# Phf6 (PHD finger protein 6), Mus musculus

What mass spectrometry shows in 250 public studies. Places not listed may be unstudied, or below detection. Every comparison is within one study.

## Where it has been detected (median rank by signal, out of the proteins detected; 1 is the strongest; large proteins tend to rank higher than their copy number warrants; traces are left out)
* pancreatic epithelial cells: no. 380 of 5400 (1 study)
* embryo head: no. 750 of 7400 (1 study)
* lymph node T cells: no. 930 of 7000 (1 study)
* retinal progenitor cells: no. 830 of 4700 (1 study)
* posterior presomitic mesoderm: no. 1100 of 7400 (1 study)
* anterior presomitic mesoderm: no. 1200 of 7500 (1 study)
* head: no. 1000 of 5800 (1 study)
* somites: no. 1200 of 7500 (1 study)
* neocortex: no. 1000 of 5100 (1 study)
* spinal cord stem cell cultures: no. 1000 of 4900 (1 study)
* preMegE bone marrow progenitors: no. 950 of 4200 (1 study)
* blood progenitor cells: no. 1400 of 8300 (1 study)
* preCFU-E bone marrow progenitors: no. 1100 of 4400 (1 study)
* inhibitory forebrain neurons: no. 1000 of 3800 (1 study)
* activated CD4+ T cells: no. 1200 of 4600 (2 studies, 1200 to 1300)
* marginal zone B cells: no. 1300 of 4900 (1 study)
* splenic marginal zone B cells: no. 1300 of 4900 (1 study)
* cortical neurons (Mus musculus with West Nile virus): no. 1300 of 4800 (1 study)
* CD8+ T cells: no. 1600 of 6600 (13 studies, middle half 1400 to 1800)
* kidney medullary cells: no. 1300 of 4200 (1 study)
* bone marrow pro/pre-B cells: no. 1300 of 4200 (1 study)
* CD4+ T cells: no. 1600 of 6600 (8 studies, middle half 1300 to 1700)
* Hoxb8-FL cells: no. 1000 of 2600 (1 study)
* T cells: no. 1600 of 6100 (3 studies, 1100 to 2000)
* embryonic cerebral cortex: no. 1700 of 6200 (2 studies, 1600 to 1700)
* cortical projection neurons: no. 800 of 1400 (1 study)
* cytotoxic T cells: no. 1800 of 6600 (5 studies, 1500 to 2300)
* neural stem cells: no. 1400 of 4000 (3 studies, 1300 to 1700)
* embryo: no. 1700 of 5700 (1 study)
* MEF cells: no. 1600 of 5100 (1 study)
* naive CD8+ T cells: no. 1600 of 4700 (2 studies)
* spleen B cells: no. 1800 of 5900 (2 studies, 1600 to 2100)
* cortical neurons: no. 1800 of 5500 (5 studies, 1100 to 3400)
* pluripotent stem cells: no. 2000 of 7000 (1 study)
* induced regulatory T cells: no. 1500 of 3800 (1 study)
* activated splenocytes: no. 1700 of 5000 (1 study)
* B cells: no. 1900 of 6000 (3 studies, 1400 to 2500)
* RAW264.7 cells: no. 1800 of 5300 (3 studies, 1500 to 2200)
* T-cell blasts: no. 1600 of 4100 (1 study)
* Th2 cells: no. 2200 of 7200 (2 studies, 1900 to 2400)
* E0771 cells: no. 2000 of 6000 (1 study)
* lung tumor: no. 1800 of 4400 (1 study)
* activated B cells: no. 2400 of 7800 (2 studies, 2300 to 2500)
* ML-1 cells: no. 2300 of 7000 (1 study)
* cerebellum: no. 2200 of 6000 (3 studies, 2000 to 2300)
* neural progenitor cells: no. 1900 of 4600 (2 studies, 1500 to 2400)
* Hoxb8 progenitor cells: no. 2000 of 4800 (1 study)
* muscle stem cells: no. 2400 of 6900 (1 study)
* spinal cord neural stem cells: no. 2100 of 5400 (1 study)
* hematopoietic progenitor cells: no. 2400 of 6600 (1 study)
* naive CD4+ T cells: no. 1900 of 4200 (2 studies, 1600 to 2200)
* BMA3.1A7 cells: no. 2200 of 5500 (1 study)
* thymus: no. 2600 of 7900 (2 studies, 2000 to 3200)
* J774A.1 cells: no. 2300 of 5900 (1 study)
* iKras PDAC cells: no. 2200 of 5100 (1 study)
* B16-F10 cells: no. 2700 of 7400 (1 study)
* tenocytes: no. 2400 of 6200 (1 study)
* small cell lung cancer cells: no. 2400 of 5700 (1 study)
* natural killer cells: no. 2100 of 4600 (1 study)
* neuroblastoma tumor: no. 2800 of 8200 (2 studies, 2200 to 3500)
* MH22a cells: no. 2500 of 6300 (1 study)
* forebrain excitatory neurons: no. 2200 of 4700 (1 study)
* Th17 cells: no. 2200 of 4600 (2 studies, 2000 to 2400)
* bone marrow inflammatory monocytes: no. 2600 of 6700 (1 study)
* LLC cells: no. 2400 of 5500 (1 study)
* immortalized bone marrow-derived macrophages: no. 2100 of 4300 (4 studies, 2100 to 2200)
* MPC3 cells: no. 1700 of 2500 (1 study)
* mammary tumor cells: no. 1800 of 2700 (1 study)
* Hepa 1-6 cells: no. 3000 of 7800 (1 study)
* forebrain: no. 3000 of 7600 (1 study)
* embryonic stem cells: no. 2400 of 5000 (19 studies, middle half 2000 to 3000)
* AML12 cells: no. 2600 of 5800 (2 studies, 2600 to 2700)
* mIMCD-3 cells: no. 2500 of 5100 (2 studies, 1800 to 3300)
* cortical cultures: no. 2300 of 4200 (1 study)
* cortical cultures (Mus musculus with Human alphaherpesvirus 1): no. 2300 of 4100 (1 study)
* lineage-negative bone marrow cells: no. 2200 of 4000 (1 study)
* ovary: no. 3000 of 6900 (2 studies, 2900 to 3000)
* blood basophils: no. 2200 of 3700 (1 study)
* embryonic fibroblasts: no. 2900 of 6500 (16 studies, middle half 2100 to 3500)
* gastruloids: no. 2600 of 5000 (1 study)
* glomerular endothelial cells: no. 2300 of 4000 (1 study)
* B16 cells: no. 2700 of 5600 (1 study)
* NCU10K cells: no. 2200 of 3600 (1 study)
* MutuDC cells: no. 3000 of 6400 (1 study)
* pancreatic cancer organoids: no. 2700 of 5100 (1 study)
* lung adenocarcinoma cells: no. 2800 of 5500 (1 study)
* neural retina: no. 2700 of 5300 (1 study)
* γδT17 cells: no. 2900 of 6100 (1 study)
* CLU177 cells: no. 2400 of 4100 (1 study)
* primary neurons: no. 3600 of 9200 (1 study)
* C2C12 cells: no. 3200 of 7200 (1 study)
* BV-2 cells: no. 3000 of 6200 (3 studies, 2400 to 4000)
* intestinal crypts: no. 2500 of 4100 (1 study)
* bone marrow monocytes: no. 2500 of 4100 (1 study)
* primary myoblasts: no. 2800 of 5000 (2 studies, 2700 to 2800)
* GT1-7 cells: no. 2400 of 3700 (1 study)
* spleen: no. 3600 of 8100 (7 studies, 1500 to 4700)
* IMG microglial cells: no. 3600 of 7700 (2 studies, 3300 to 3800)
* cancer-associated fibroblasts: no. 3000 of 5500 (1 study)
* spinal cord macrophages: no. 3700 of 8400 (1 study)
* glomerulus: no. 3500 of 7400 (2 studies, 2500 to 4500)
* intestinal epithelial cells: no. 3500 of 7300 (1 study)
* Ba/F3 cells: no. 3000 of 5300 (2 studies, 2800 to 3200)
* pancreatic cancer cells: no. 3500 of 7100 (1 study)
* NIH-3T3 cells: no. 3300 of 6200 (2 studies, 3100 to 3600)
* LM3 cells: no. 3200 of 5800 (1 study)
* bone marrow-derived macrophages: no. 3400 of 6300 (5 studies, 1500 to 4400)
* fibroblasts: no. 3400 of 6400 (2 studies, 3000 to 3900)
* retina: no. 3500 of 6700 (4 studies, 640 to 4800)
* colon epithelial cells: no. 3700 of 7300 (2 studies, 2800 to 4600)
* cardiac outflow tract: no. 3400 of 6200 (1 study)
* microglia: no. 3600 of 6700 (6 studies, 1500 to 3800)
* glomeruli: no. 4300 of 9700 (1 study)
* striatum: no. 3900 of 7700 (2 studies, 2900 to 4900)
* cerebral cortex: no. 3700 of 6800 (5 studies, 240 to 5000)
* peritoneal exudate cells: no. 3100 of 4700 (1 study)
* spermatogonia: no. 3500 of 5900 (2 studies, 2300 to 4800)
* NSC-34 cells: no. 3700 of 6300 (1 study)
* kidney: no. 3500 of 5800 (5 studies, 3500 to 7200)
* astrocytes: no. 3700 of 6100 (1 study)
* N9 microglia: no. 3700 of 6300 (1 study)
* skin fibroblasts: no. 3500 of 5400 (1 study)
* diaphragm: no. 3800 of 6100 (1 study)
* podocytes: no. 4300 of 7400 (1 study)
* colon epithelium (Mus musculus with Citrobacter rodentium): no. 4000 of 6300 (1 study)
* pelvis: no. 4000 of 6100 (1 study)
* liver sinusoidal endothelial cells: no. 4100 of 6500 (1 study)
* colon: no. 5000 of 9400 (2 studies, 4700 to 5300)
* femur: no. 4100 of 6200 (1 study)
* kidney glomerulus: no. 4900 of 8800 (1 study)
* bEnd.3 cells: no. 3900 of 5600 (1 study)
* thalamus: no. 4900 of 8800 (1 study)
* mast cells: no. 4300 of 6600 (1 study)
* lung: no. 4900 of 8400 (5 studies, 3600 to 5900)
* liver: no. 4600 of 7600 (4 studies, 3400 to 7300)
* CGR8 cells: no. 4200 of 6000 (1 study)
* brain: no. 4800 of 7800 (5 studies, 4000 to 6700)
* round spermatids: no. 4500 of 7000 (1 study)
* splenic red pulp macrophages: no. 4500 of 6400 (1 study)
* spinal cord: no. 4700 of 6900 (1 study)
* hippocampal graft (Homo sapiens with Mus musculus): no. 5100 of 7600 (1 study)
* MIN6 cells: no. 5400 of 8300 (1 study)

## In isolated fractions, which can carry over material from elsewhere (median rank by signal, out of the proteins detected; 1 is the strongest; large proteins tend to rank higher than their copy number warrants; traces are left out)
* induced regulatory T cells, cell surface: no. 490 of 2400 (1 study)
* early differentiated embryonic stem cells, chromatin: no. 850 of 4200 (1 study)
* embryonic stem cells, chromatin: no. 860 of 4200 (3 studies, 610 to 1100)
* embryonic stem cells, nuclear extract: no. 900 of 3800 (1 study)
* T-cell blasts, T-cell immunological synaptosomes: no. 900 of 3300 (1 study)
* embryonic stem cells, nucleus: no. 1400 of 6700 (1 study)
* epiblast stem cells, chromatin: no. 1200 of 4000 (1 study)
* pluripotent stem cells, chromatin: no. 1400 of 5600 (1 study)

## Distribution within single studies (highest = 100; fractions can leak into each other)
* microglia 100, BV-2 cells 57, cultured microglia 9

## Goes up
* anti-CD40 + IL-4 (40 h) vs naive [B cells purified from lymph nodes of adult C57BL/6 mice]: 1.6x (n=3)
* anti-IgM + anti-CD40 (40 h) vs naive [B cells purified from lymph nodes of adult C57BL/6 mice]: 1.7x (n=3)
* anti-IgM + anti-CD40 + IL-4 (40 h) vs naive [B cells purified from lymph nodes of adult C57BL/6 mice]: 1.7x (n=3)
* anti-IgM + IL-4 (40 h) vs naive [B cells purified from lymph nodes of adult C57BL/6 mice]: 1.7x (n=3)
* CD3/CD28 stimulation for 48 h vs not stimulated, Foxk1 knockout [CD8+ T cells from wild-type mice]: 1.6x (n=4)
* CRM12 C. rodentium-attached cells (6 dpi) vs uninfected [EpCAM+ colonic epithelial cells sorted from distal colon of C57BL/6 mice]: 1.3x (n=3)
* ZNG1 mutant vs wild type, both with Beng50 [cultured mouse cells with mutant ZNG1 vs cultured mouse cells with wild-type ZNG1]: 1.6x (n=4)
* 24 h of epiblast-like cell induction vs untreated [mouse embryonic stem cells (E14TG2a) differentiated towards epiblast-like cells]: 4.5x (n=4)
* 48 h of epiblast-like cell induction vs untreated [mouse embryonic stem cells (E14TG2a) differentiated towards epiblast-like cells]: 3x (n=4)
* 72 h of epiblast-like cell induction vs untreated [mouse embryonic stem cells (E14TG2a) differentiated towards epiblast-like cells]: 2.9x (n=4)
* serum/LIF steady state vs 2iL ground state [mouse E14Tg2a embryonic stem cells]: 2.5x (n=3)
* epiblast-like stem cells (72 h) vs 2iL ground state [mouse E14Tg2a embryonic stem cells]: 1.9x (n=3)
* 2iL to serum/LIF for 1 day vs 2iL [mouse E14Tg2a embryonic stem cells]: 3x (n=3)
* 2iL to serum/LIF for 3 days vs 2iL [mouse E14Tg2a embryonic stem cells]: 1.8x (n=3); this study has 2 more such comparisons
* epiblast-like cells (48 h differentiation) vs naive embryonic stem cells, both wild type [epiblast-like cells differentiated for 48 h from mouse J1 embryonic stem cells vs naive mouse J1 embryonic stem cells cultured in 2i/LIF]: 1.7x (n=3)
* 120 h vs 0 h [mouse embryonic stem cell-derived gastruloids]: 1.8x (n=3)
* 96 h vs 0 h [mouse embryonic stem cell-derived gastruloids]: 1.7x (n=3)
* wild-type Citrobacter rodentium infection vs uninfected [intestinal epithelial cells isolated from the colon of mice]: 1.4x (n=2)
* osmotic stress (sucrose 450 mosm/L, 24 h) vs control medium, both mock transfected [mouse embryonic fibroblast (MEF) cells]: 1.9x (n=5)
* osmotic stress (sucrose 450 mosm/L, 24 h) vs control medium, both Bpgm knockdown [mouse embryonic fibroblast (MEF) cells]: 2.1x (n=5)
* 24 h activation with anti-CD3/CD28 vs resting, young mice [naive CD4+ T cells purified from spleens of mice]: 9.5x (n=3)
* round spermatids vs late diplotene spermatocytes [sorted male germ cells from mouse testis]: quantified only in Round spermatids (n=3)
* activated (CD11a-positive) vs control (CD11a-negative) CD4+ T cells, in wild-type mice [flow-sorted splenic CD4+ T cells from Plasmodium chabaudi-infected mice at day 6 of infection]: 2.4x (n=3)
* activated (CD11a-positive) vs control (CD11a-negative) CD4+ T cells, in P2rx7 knockout mice [flow-sorted splenic CD4+ T cells from Plasmodium chabaudi-infected mice at day 6 of infection]: 1.7x (n=3)

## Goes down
* Compound 27 Elovl1 inhibitor (5 days) vs vehicle [cytoplasmic fraction of bone marrow cells from INR leukemic mice co-cultured with bone marrow endothelial cells]: 1.6x (n=3)
* 4 weeks vs 1 week of age [brain of C57BL/6J mice]: 2.2x (n=9)
* C. rodentium-attached vs non-attached cells, wild-type infection at 6 dpi [EpCAM+ colonic epithelial cells sorted from distal colon of C57BL/6 mice]: 1.4x (n=3)
* cycloheximide (12 h) vs untreated (12 h) [cultured early preimplantation embryos of mice]: quantified only in Control 12 h (n=2)
* 2i + LIF medium vs serum + LIF medium [chromatin purified by SPACE from 46C mouse embryonic stem cells]: 2.8x (n=2)
* 2i + LIF medium vs serum + LIF medium [46C mouse embryonic stem cells]: 1.9x (n=2)
* day 4 neutrophils vs day 0 progenitors, control cells [neutrophils differentiated from mouse Hoxb8 cells for 4 days vs mouse Hoxb8 cell-derived progenitors, before differentiation]: 4.4x (n=3)
* differentiated enterocyte-like state (Wnt inhibition with IWP-2) vs crypt-like state (Wnt stimulation with CHIR99021) [mini-gut organoids grown from mouse Lgr5+ intestinal stem cells in Matrigel]: 4.2x (n=3)
* differentiated (Wnt inhibition, IWP-2) vs crypt-like (Wnt stimulation, CHIR99021) [mini-gut organoids grown in Matrigel from mouse Lgr5+ intestinal stem cells]: 4.2x (n=3)
* Mycobacterium tuberculosis infection (MOI 5, 24 h) vs uninfected [J774.2 mouse macrophage cells]: 1.6x (n=3)
* 4 weeks vs 1 week of age [kidney of C57BL/6J mice]: 2.4x (n=10)
* IgE and IL-4 vs untreated [cultured primary mouse mast cells]: 1.7x (n=4)
* IgE, IL-4 and IL-33 vs untreated [cultured primary mouse mast cells]: 1.8x (n=4)
* Mettl9 knockout vs wild type [neural stem cells differentiated in culture from mouse E14 embryonic stem cells]: 1.9x (n=3)
* ERK inhibitor (24 h) vs DMSO [primary myoblasts isolated from mouse gastrocnemius muscle and expanded in culture]: 2.4x (n=3)
* early pachytene vs zygotene spermatocytes [sorted male germ cells from mouse testis]: 1.6x (n=3)
* pathogenic Th2 (TSLP + anti-GITR) vs classical Th2 polarisation, in HDAC1 knockout cells [in vitro polarised CD4+ T cells from spleen and lymph nodes of mice]: 1.4x (n=4)

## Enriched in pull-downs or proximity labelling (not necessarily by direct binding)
* anti-RBM5 rabbit antibody pull-down vs no-antibody control, wild type [brain tissue of wild-type and R6/2 Huntington's disease model mice, co-immunoprecipitation]: quantified only in WT RBM5 rabbit Ab (n=4)
* EdU pulse-chase (2 h) vs DMSO control with 2 h chase [streptavidin pull-downs of EdU-labelled DNA-bound proteins from murine polyomavirus-infected C57 mouse embryonic fibroblasts]: quantified only in Chase EdU (n=5)
* Klf2 pull-down vs control pull-down [nuclear extracts of mouse embryonic stem cells incubated with beads]: quantified only in Klf2 pull-down (n=2, technical repeats)

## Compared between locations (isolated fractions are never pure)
* GFP-positive interneurons vs GFP-negative cells, both from sham mice [Mus musculus]: quantified only in Sham GFP+ (n=6)
* GFP-positive interneurons vs GFP-negative cells, both sham [Mus musculus]: 3.7x higher (n=6)
* nuclear extract vs cytosolic fraction [fractions of E14 mouse embryonic stem cells]: quantified only in Nuclear extract (n=2)
* BFP-positive vs reporter-negative cells [FACS-sorted cells from mouse embryonic stem cell-derived gastruloids]: 2.5x lower (n=3)
* RFP-positive vs reporter-negative cells [FACS-sorted cells from mouse embryonic stem cell-derived gastruloids]: 1.7x lower (n=3)
* mesangial cells vs endothelial cells [Mus musculus]: 1.5x lower (n=5)
* nucleus vs whole cell input [mouse neural stem cells]: 1.9x higher (n=4)
* podocytes vs endothelial cells [Mus musculus]: 1.8x lower (n=5)
* exosomes vs parental cell lysate [Mus musculus T-cell blasts]: 3.4x higher (n=3)
* TIS vs parental cell lysate [Mus musculus T-cell blasts]: 5.3x higher (n=3)

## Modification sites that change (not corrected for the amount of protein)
* S138 phosphorylation (Q9D4J7): insulin stimulation vs no insulin, both untreated [3T3-L1 adipocytes differentiated in culture from fibroblasts]: 5.2x higher (n=4)
* S138 phosphorylation (Q9D4J7): 30 min of epiblast-like cell induction vs untreated [mouse embryonic stem cells (E14TG2a) differentiated towards epiblast-like cells]: 4.7x higher (n=4)
* S138 phosphorylation (Q9D4J7): Fgfr2 lacking exon 18 vs full-length Fgfr2 [mouse NMuMG mammary epithelial cells stably expressing the indicated construct]: 2.9x higher (n=4)
* S138 phosphorylation (Q9D4J7): Fgfr2 lacking exon 18 fused to Bicc1 vs full-length Fgfr2 fused to Bicc1 [mouse NMuMG mammary epithelial cells stably expressing the indicated construct]: 2.3x higher (n=3)
* S145 phosphorylation (Q9D4J7): JAK2 V617F vs wild-type JAK2, both untreated [mouse Ba/F3 pro-B cells expressing JAK2]: 2.4x higher (n=4)
* S145 phosphorylation (Q9D4J7): HBSS starvation (1 h) vs fed DMEM, in ULK1-re-expressing cells [ULK1/ULK2 double knockout mouse embryonic fibroblasts]: 1.5x higher (n=5)
* S145 phosphorylation (Q9D4J7): 24 h of epiblast-like cell induction vs untreated [mouse embryonic stem cells (E14TG2a) differentiated towards epiblast-like cells]: 4.9x higher (n=4)
* S145 phosphorylation (Q9D4J7): 72 h of epiblast-like cell induction vs untreated [mouse embryonic stem cells (E14TG2a) differentiated towards epiblast-like cells]: 2.8x higher (n=4)
* S145 phosphorylation (Q9D4J7): Fgfr2 lacking exon 18 fused to Bicc1 vs full-length Fgfr2 fused to Bicc1 [mouse NMuMG mammary epithelial cells stably expressing the indicated construct]: 1.7x higher (n=3)
* S155 phosphorylation (Q9D4J7): ruxolitinib and EPO vs EPO alone, wild-type JAK2 [mouse Ba/F3 pro-B cells expressing JAK2]: 1.6x higher (n=4)
* S155 phosphorylation (Q9D4J7): 24 h of epiblast-like cell induction vs untreated [mouse embryonic stem cells (E14TG2a) differentiated towards epiblast-like cells]: 5.6x higher (n=4)
* S155 phosphorylation (Q9D4J7): 72 h of epiblast-like cell induction vs untreated [mouse embryonic stem cells (E14TG2a) differentiated towards epiblast-like cells]: 2.3x higher (n=4)
* S155 phosphorylation (Q9D4J7): Fgfr2 lacking exon 18 overexpression vs GFP [mouse NMuMG mammary epithelial cells stably expressing the indicated construct]: 1.6x higher (n=4)
* S183 phosphorylation (Q9D4J7): ruxolitinib and EPO vs EPO alone, wild-type JAK2 [mouse Ba/F3 pro-B cells expressing JAK2]: 1.8x lower (n=4)
* S183 phosphorylation (Q9D4J7): Ybx1 shRNA knockdown vs non-targeting shRNA [mouse Ba/F3 pro-B cells expressing JAK2 V617F]: 3.3x lower (n=4)
* S203 phosphorylation (Q9D4J7): EPO vs untreated, wild-type JAK2 [mouse Ba/F3 pro-B cells expressing JAK2]: 3.2x higher (n=4)
* S204 phosphorylation (Q9D4J7): EPO vs untreated, wild-type JAK2 [mouse Ba/F3 pro-B cells expressing JAK2]: quantified only in WT EPO (n=4)